Tryptophan 2,3-dioxygenase (kynA) in Bordetella pertussis

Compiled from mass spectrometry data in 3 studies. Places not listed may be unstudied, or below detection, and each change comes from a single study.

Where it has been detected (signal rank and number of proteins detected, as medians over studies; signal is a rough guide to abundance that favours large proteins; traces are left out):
cultured cells  #810 of 1900 (2 studies, 640 to 970)

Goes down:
iron-depleted vs iron-replete medium, wild type [Bordetella pertussis Tohama I cultured in Steiner-Scholte medium]: quantified only in WT iron-replete (n=4)
iron-depleted vs iron-replete medium, hfq mutant [Bordetella pertussis Tohama I cultured in Steiner-Scholte medium]: quantified only in hfq mutant iron-replete (n=4)